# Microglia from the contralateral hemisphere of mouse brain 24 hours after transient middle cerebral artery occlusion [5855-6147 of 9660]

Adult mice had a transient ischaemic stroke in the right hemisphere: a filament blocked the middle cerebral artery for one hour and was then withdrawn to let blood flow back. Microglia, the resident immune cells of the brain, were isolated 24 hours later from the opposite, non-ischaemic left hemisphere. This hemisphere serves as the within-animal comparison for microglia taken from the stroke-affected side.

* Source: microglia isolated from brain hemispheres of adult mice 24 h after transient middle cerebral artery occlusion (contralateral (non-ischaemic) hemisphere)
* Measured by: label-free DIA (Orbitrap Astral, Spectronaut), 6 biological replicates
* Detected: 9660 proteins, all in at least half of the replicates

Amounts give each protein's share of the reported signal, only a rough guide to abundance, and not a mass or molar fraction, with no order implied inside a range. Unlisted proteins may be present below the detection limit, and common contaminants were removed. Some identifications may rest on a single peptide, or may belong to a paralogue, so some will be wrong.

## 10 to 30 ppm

| gene | name |
| --- | --- |
| Adgrg1 | Adhesion G-protein coupled receptor G1 |
| Ano1 | Anoctamin-1 |
| Apaf1 | Apoptotic protease-activating factor 1 |
| Asah2 | Neutral ceramidase |
| Asf1a | Histone chaperone ASF1A |
| Atp6v1g2 | V-type proton ATPase subunit G 2 |
| Atp9b | Probable phospholipid-transporting ATPase IIB |
| Atpaf2 | ATP synthase mitochondrial F1 complex assembly factor 2 |
| Brat1 | Integrator complex assembly factor BRAT1 |
| Btbd17 | BTB/POZ domain-containing protein 17 |
| Camkmt | Calmodulin-lysine N-methyltransferase |
| Cbll1 | E3 ubiquitin-protein ligase Hakai |
| Cd86 | T-lymphocyte activation antigen CD86 |
| Cdyl | Chromodomain Y-like protein |
| Ciao2a | Cytosolic iron-sulfur assembly component 2A |
| Cnnm3 | Metal transporter CNNM3 |
| Crygd/Cryga/Cryge/… | Gamma-crystallin D |
| Dnaaf5 | Dynein axonemal assembly factor 5 |
| Dnaaf6 | Dynein axonemal assembly factor 6 |
| Dnajb14 | DnaJ homolog subfamily B member 14 |
| Dysf | Dysferlin |
| Efhc1 | EF-hand domain-containing protein 1 |
| Enpp1 | Ectonucleotide pyrophosphatase/phosphodiesterase family member 1 |
| Epha2 | Ephrin type-A receptor 2 |
| Ets1 | Protein C-ets-1 |
| Fbxo2 | F-box only protein 2 |
| Gfm2 | Ribosome-releasing factor 2, mitochondrial |
| Gmeb2 | Glucocorticoid modulatory element-binding protein 2 |
| Gpatch2 | G patch domain-containing protein 2 |
| Hivep3 | Transcription factor HIVEP3 |
| Hps1 | BLOC-3 complex member HPS1 |
| Jund | Transcription factor JunD |
| Letmd1 | LETM1 domain-containing protein 1 |
| Med16 | Mediator of RNA polymerase II transcription subunit 16 |
| Mettl15 | 12S rRNA N(4)-cytidine methyltransferase METTL15 |
| Mthfd2l | Bifunctional methylenetetrahydrofolate dehydrogenase/cyclohydrolase 2, mitochondrial |
| Naa30 | N-alpha-acetyltransferase 30 |
| Ncs1 | Neuronal calcium sensor 1 |
| Neil2 | Endonuclease 8-like 2 |
| Nfam1 | NFAT activation molecule 1 |
| Ogg1 | N-glycosylase/DNA lyase |
| Patl1 | Protein PAT1 homolog 1 |
| Pigb | GPI alpha-1,2-mannosyltransferase 3 |
| Pik3r4 | Phosphoinositide 3-kinase regulatory subunit 4 |
| Plcl2 | Inactive phospholipase C-like protein 2 |
| Plscr3 | Phospholipid scramblase 3 |
| Pltp | Phospholipid transfer protein |
| Poc1a | POC1 centriolar protein homolog A |
| Ppp2r2d | Serine/threonine-protein phosphatase 2A 55 kDa regulatory subunit B delta isoform |
| Q9D7E4 | UPF0449 protein C19orf25 homolog |
| Rcl1 | RNA 3'-terminal phosphate cyclase-like protein |
| Rgs12 | Regulator of G-protein signaling 12 |
| Rgs19 | Regulator of G-protein signaling 19 |
| Rgs3 | Regulator of G-protein signaling 3 |
| Scnm1 | Sodium channel modifier 1 |
| Slbp | Histone RNA hairpin-binding protein |
| Slc35f2 | Solute carrier family 35 member F2 |
| Slc5a6 | Sodium-dependent multivitamin transporter |
| Slx9 | Ribosome biogenesis protein SLX9 homolog |
| Snrnp27 | U4/U6.U5 small nuclear ribonucleoprotein 27 kDa protein |
| Spata18 | Mitochondria-eating protein |
| Srd5a3 | Polyprenal reductase |
| Tbpl1 | TATA box-binding protein-like 1 |
| Tmem71 | Transmembrane protein 71 |
| Traf7 | E3 ubiquitin-protein ligase TRAF7 |
| Ube2b | Ubiquitin-conjugating enzyme E2 B |
| Uckl1 | Uridine-cytidine kinase-like 1 |
| Vamp5 | Vesicle-associated membrane protein 5 |
| Xpo5 | Exportin-5 |
| Yif1a | Protein YIF1A |
| Zcrb1 | Zinc finger CCHC-type and RNA-binding motif-containing protein 1 |
| Zmym5 | Zinc finger MYM-type protein 5 |

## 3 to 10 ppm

| symbol | protein name |
| --- | --- |
| Abcd2 | ATP-binding cassette sub-family D member 2 |
| Acbd6 | Acyl-CoA-binding domain-containing protein 6 |
| Aifm3 | Apoptosis-inducing factor 3 |
| Aimp2 | Aminoacyl tRNA synthase complex-interacting multifunctional protein 2 |
| Akt1s1 | Proline-rich AKT1 substrate 1 |
| Ap5s1 | AP-5 complex subunit sigma-1 |
| Arhgap29 | Rho GTPase-activating protein 29 |
| Arhgap32 | Rho GTPase-activating protein 32 |
| Arhgef40 | Rho guanine nucleotide exchange factor 40 |
| Ate1 | Arginyl-tRNA--protein transferase 1 |
| Atp11b | Phospholipid-transporting ATPase IF |
| Atp13a2 | Polyamine-transporting ATPase 13A2 |
| Atxn7l3b | Ataxin-7-like protein 3B |
| B3gat3 | Galactosylgalactosylxylosylprotein 3-beta-glucuronosyltransferase 3 |
| Banp | Protein BANP |
| Bcl7a | B-cell CLL/lymphoma 7 protein family member A |
| Bicra | BRD4-interacting chromatin-remodeling complex-associated protein |
| Birc6 | Dual E2 ubiquitin-conjugating enzyme/E3 ubiquitin-protein ligase BIRC6 |
| Bloc1s3 | Biogenesis of lysosome-related organelles complex 1 subunit 3 |
| Bscl2 | Seipin |
| C3ar1 | C3a anaphylatoxin chemotactic receptor |
| C8b | Complement component C8 beta chain |
| Cadm4 | Cell adhesion molecule 4 |
| Cbx6 | Chromobox protein homolog 6 |
| Ccdc136 | Coiled-coil domain-containing protein 136 |
| Cd300e | CMRF35-like molecule 2 |
| Cd37 | Leukocyte antigen CD37 |
| Cdip1 | Cell death-inducing p53-target protein 1 |
| Cdt1 | DNA replication factor Cdt1 |
| Chchd5 | Coiled-coil-helix-coiled-coil-helix domain-containing protein 5 |
| Chpt1 | Cholinephosphotransferase 1 |
| Clic3 | Chloride intracellular channel protein 3 |
| Cnot11 | CCR4-NOT transcription complex subunit 11 |
| Cnot7 | CCR4-NOT transcription complex subunit 7 |
| Cntn2 | Contactin-2 |
| Cntnap1 | Contactin-associated protein 1 |
| Crtc2 | CREB-regulated transcription coactivator 2 |
| Ctdsp1 | Carboxy-terminal domain RNA polymerase II polypeptide A small phosphatase 1 |
| Ctif | CBP80/20-dependent translation initiation factor |
| Ctnnbip1 | Beta-catenin-interacting protein 1 |
| Cyp2d26 | Cytochrome P450 2D26 |
| Dcaf11 | DDB1- and CUL4-associated factor 11 |
| Dclk2 | Serine/threonine-protein kinase DCLK2 |
| Dennd3 | DENN domain-containing protein 3 |
| Desi1 | Desumoylating isopeptidase 1 |
| Dnajc16 | DnaJ homolog subfamily C member 16 |
| Dohh | Deoxyhypusine hydroxylase |
| Dpcd | Protein DPCD |
| E2f3 | Transcription factor E2F3 |
| Egln1 | Egl nine homolog 1 |
| Ehmt2 | Histone-lysine N-methyltransferase EHMT2 |
| Eng | Endoglin |
| Eppk1 | Epiplakin |
| Erc1 | ELKS/Rab6-interacting/CAST family member 1 |
| Ero1b | ERO1-like protein beta |
| Fbll1 | RNA 2'-O-methyltransferase FBLL1 |
| Fbxo38 | F-box only protein 38 |
| Fgfr1op2 | FGFR1 oncogene partner 2 homolog |
| Fhad1 | Forkhead-associated domain-containing protein 1 |
| Filip1l | Filamin A-interacting protein 1-like |
| Flvcr2 | Choline/ethanolamine transporter FLVCR2 |
| Fmr1 | Fragile X messenger ribonucleoprotein 1 |
| Fn3k | Fructosamine-3-kinase |
| Fundc1 | FUN14 domain-containing protein 1 |
| Galnt12 | Polypeptide N-acetylgalactosaminyltransferase 12 |
| Gdap1 | Ganglioside-induced differentiation-associated protein 1 |
| Gdap2 | Ganglioside-induced differentiation-associated protein 2 |
| Ggact | Gamma-glutamylaminecyclotransferase |
| Gm11992 | Uncharacterized protein C7orf57 homolog |
| Golga7 | Golgin subfamily A member 7 |
| Gpr107 | Protein GPR107 |
| Gpr37l1 | G-protein coupled receptor 37-like 1 |
| Grwd1 | Glutamate-rich WD repeat-containing protein 1 |
| Gtpbp6 | Putative GTP-binding protein 6 |
| H2-DMa | Class II histocompatibility antigen, M alpha chain |
| Hdac11 | Histone deacetylase 11 |
| Hhex | Hematopoietically-expressed homeobox protein Hhex |
| Higd1b | HIG1 domain family member 1B |
| Hira | Protein HIRA |
| Hsd17b7 | 3-keto-steroid reductase/17-beta-hydroxysteroid dehydrogenase 7 |
| Ifit1 | Antiviral innate immune response effector IFIT1 |
| Ift70b | Intraflagellar transport protein 70B |
| Igfbp1 | Insulin-like growth factor-binding protein 1 |
| Impa2 | Inositol monophosphatase 2 |
| Ipo11 | Importin-11 |
| Irf1 | Interferon regulatory factor 1 |
| Itgb2l | Integrin beta-2-like protein |
| Jhy | Jhy protein |
| Jmjd7 | Bifunctional peptidase and (3S)-lysyl hydroxylase Jmjd7 |
| Kbtbd4 | Kelch repeat and BTB domain-containing protein 4 |
| Kcnj15 | ATP-sensitive inward rectifier potassium channel 15 |
| Kctd8 | BTB/POZ domain-containing protein KCTD8 |
| Klf3 | Krueppel-like factor 3 |
| Klf4 | Krueppel-like factor 4 |
| Lef1 | Lymphoid enhancer-binding factor 1 |
| Leprot | Leptin receptor gene-related protein |
| Limk1 | LIM domain kinase 1 |
| Lin52 | Protein lin-52 homolog |
| Lipe | Hormone-sensitive lipase |
| Lipt1 | Lipoyl amidotransferase LIPT1, mitochondrial |
| Lpgat1 | Acyl-CoA:lysophosphatidylglycerol acyltransferase 1 |
| Lrr1 | Leucine-rich repeat protein 1 |
| Ly6a | Lymphocyte antigen 6A-2/6E-1 |
| Lyrm9 | LYR motif-containing protein 9 |
| Macir | Macrophage immunometabolism regulator |
| Malsu1 | Mitochondrial assembly of ribosomal large subunit protein 1 |
| Map1lc3b | Microtubule-associated protein 1 light chain 3 beta |
| Map2 | Microtubule-associated protein 2 |
| Mcm7 | DNA replication licensing factor MCM7 |
| Mdc1 | Mediator of DNA damage checkpoint protein 1 |
| Mettl1 | tRNA (guanine-N(7)-)-methyltransferase |
| Mfsd1 | Lysosomal dipeptide transporter MFSD1 |
| Mkrn1 | E3 ubiquitin-protein ligase makorin-1 |
| Mlx | Max-like protein X |
| Mog | Myelin-oligodendrocyte glycoprotein |
| Mrpl17 | Large ribosomal subunit protein bL17m |
| Mrpl51 | Large ribosomal subunit protein mL51 |
| Msh2 | DNA mismatch repair protein Msh2 |
| Msr1 | Macrophage scavenger receptor types I and II |
| Msto1 | Protein misato homolog 1 |
| Mtatp6 | ATP synthase F(0) complex subunit a |
| Muc2 | Mucin-2 |
| Myh4 | Myosin-4 |
| Naa20 | N-alpha-acetyltransferase 20 |
| Naip2 | Baculoviral IAP repeat-containing protein 1b |
| Nanp | N-acylneuraminate-9-phosphatase |
| Naprt | Nicotinate phosphoribosyltransferase |
| Ncoa1 | Nuclear receptor coactivator 1 |
| Ncoa6 | Nuclear receptor coactivator 6 |
| Nefh | Neurofilament heavy polypeptide |
| Ngly1 | Peptide-N(4)-(N-acetyl-beta-glucosaminyl)asparagine amidase |
| Nme4 | Nucleoside diphosphate kinase, mitochondrial |
| Nol9 | Polynucleotide 5'-hydroxyl-kinase NOL9 |
| Npr2 | Atrial natriuretic peptide receptor 2 |
| Ntmt1 | N-terminal Xaa-Pro-Lys N-methyltransferase 1 |
| Orc1 | Origin recognition complex subunit 1 |
| Ormdl1 | ORM1-like protein 1 |
| Pard6b | Partitioning defective 6 homolog beta |
| Paxx | Protein PAXX |
| Pdcd7 | Programmed cell death protein 7 |
| Pgcka1 | PDCD10 and GCKIII kinases-associated protein 1 |
| Phf14 | PHD finger protein 14 |
| Pick1 | PRKCA-binding protein |
| Plac8 | Placenta-specific gene 8 protein |
| Plin4 | Perilipin-4 |
| Pllp | Plasmolipin |
| Plxdc2 | Plexin domain-containing protein 2 |
| Pm20d1 | N-fatty-acyl-amino acid synthase/hydrolase PM20D1 |
| Polr3b | DNA-directed RNA polymerase III subunit RPC2 |
| Ppfia2 | Liprin-alpha-2 |
| Pros1 | Vitamin K-dependent protein S |
| Ptcd2 | Pentatricopeptide repeat-containing protein 2, mitochondrial |
| Pttg1ip | Pituitary tumor-transforming gene 1 protein-interacting protein |
| Q3TEI4 | Uncharacterized protein C15orf39 homolog |
| Q9CQ90 | Uncharacterized protein C9orf85 homolog |
| Ranbp6 | Ran-binding protein 6 |
| Rbm38 | RNA-binding protein 38 |
| Rcbtb2 | RCC1 and BTB domain-containing protein 2 |
| Rdh12 | Retinol dehydrogenase 12 |
| Rfx2 | DNA-binding protein RFX2 |
| Riox2 | Ribosomal oxygenase 2 |
| Rmdn2 | Regulator of microtubule dynamics protein 2 |
| Rnf13 | E3 ubiquitin-protein ligase RNF13 |
| Sash1 | SAM and SH3 domain-containing protein 1 |
| Sbno1 | Protein strawberry notch homolog 1 |
| Sbno2 | Protein strawberry notch homolog 2 |
| Scrg1 | Scrapie-responsive protein 1 |
| Sde2 | Splicing regulator SDE2 |
| Sdsl | Serine dehydratase-like |
| Sec63 | Translocation protein SEC63 homolog |
| Setdb1 | Histone-lysine N-methyltransferase SETDB1 |
| Sgms1 | Phosphatidylcholine:ceramide cholinephosphotransferase 1 |
| She | SH2 domain-containing adapter protein E |
| Sik3 | Serine/threonine-protein kinase SIK3 |
| Simc1 | SUMO-interacting motif-containing protein 1 |
| Sirt1 | NAD-dependent protein deacetylase sirtuin-1 |
| Slc35a1 | CMP-sialic acid transporter |
| Slc38a5 | Sodium-coupled neutral amino acid transporter 5 |
| Slc40a1 | Ferroportin |
| Slc8a2 | Sodium/calcium exchanger 2 |
| Snx29 | Sorting nexin-29 |
| Ssna1 | Microtubule nucleation factor SSNA1 |
| Strip2 | Striatin-interacting proteins 2 |
| Tal1 | T-cell acute lymphocytic leukemia protein 1 homolog |
| Tceal3 | Transcription elongation factor A protein-like 3 |
| Tcn2 | Transcobalamin-2 |
| Tfb1m | Dimethyladenosine transferase 1, mitochondrial |
| Tmem100 | Transmembrane protein 100 |
| Tmem169 | Transmembrane protein 169 |
| Tmem237 | Transmembrane protein 237 |
| Tmem268 | Transmembrane protein 268 |
| Tmem39b | Transmembrane protein 39B |
| Tmem41b | Transmembrane protein 41B |
| Tnks | Poly [ADP-ribose] polymerase tankyrase-1 |
| Trappc2 | Trafficking protein particle complex subunit 2 |
| Trem2 | Triggering receptor expressed on myeloid cells 2 |
| Tspan31 | Tetraspanin-31 |
| Ttc17 | Tetratricopeptide repeat protein 17 |
| Ttc3 | E3 ubiquitin-protein ligase TTC3 |
| Tvp23b | Golgi apparatus membrane protein TVP23 homolog B |
| Ubash3b | Ubiquitin-associated and SH3 domain-containing protein B |
| Urm1 | Ubiquitin-related modifier 1 |
| Usp10 | Ubiquitin carboxyl-terminal hydrolase 10 |
| Utp4 | U3 small nucleolar RNA-associated protein 4 homolog |
| Vars2 | Valine--tRNA ligase, mitochondrial |
| Vav3 | Guanine nucleotide exchange factor VAV3 |
| Vps37a | Vacuolar protein sorting-associated protein 37A |
| Vps50 | Syndetin |
| Wdr20 | WD repeat-containing protein 20 |
| Wdtc1 | WD and tetratricopeptide repeats protein 1 |
| Wrnip1 | ATPase WRNIP1 |
| Yap1 | Transcriptional coactivator YAP1 |
| Yrdc | Threonylcarbamoyl-AMP synthase |
| Zbtb33 | Transcriptional regulator Kaiso |
| Zbtb7a | Zinc finger and BTB domain-containing protein 7A |
| Zcchc9 | Zinc finger CCHC domain-containing protein 9 |
| Zdhhc21 | Palmitoyltransferase ZDHHC21 |
| Zgpat | Zinc finger CCCH-type with G patch domain-containing protein |
| Znf366 | Zinc finger protein 366 |
| Znf524 | Zinc finger protein 524 |
| Zw10 | Centromere/kinetochore protein zw10 homolog |